== ATG23 (Autophagy-related protein 23) in Saccharomyces cerevisiae ==

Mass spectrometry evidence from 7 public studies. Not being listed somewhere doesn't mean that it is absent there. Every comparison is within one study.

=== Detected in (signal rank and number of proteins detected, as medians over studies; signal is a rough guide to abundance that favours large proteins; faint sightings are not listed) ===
meiotic cells  no. 1300 of 2600 (1 study)

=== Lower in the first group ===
2 h recovery vs YPE growth, wild type [Saccharomyces cerevisiae cells]: 1.5-fold (n=3)
atg13 pho81 double deletion vs wild type, both under nitrogen starvation [Saccharomyces cerevisiae W303-derived yeast cells]: 1.5-fold (n=3)

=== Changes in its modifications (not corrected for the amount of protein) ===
S429 phosphorylation (Q06671): 8 days of starvation vs exponential growth, both untreated [Saccharomyces cerevisiae cells grown in SD medium]: 4.6-fold lower (n=3)
S429 phosphorylation (Q06671): starvation vs exponential growth [Saccharomyces cerevisiae BY4741 cells]: 1.9-fold lower (n=2)
S438 phosphorylation (Q06671): rapamycin for 1 h vs untreated, in npr1 deletion cells [Saccharomyces cerevisiae cells grown in synthetic dextrose complete medium]: 5.8-fold higher (n=3)
S438 phosphorylation (Q06671): nitrogen starvation vs exponential growth, wild type [Saccharomyces cerevisiae wild-type cells grown in synthetic dextrose complete medium]: 2-fold higher (n=6)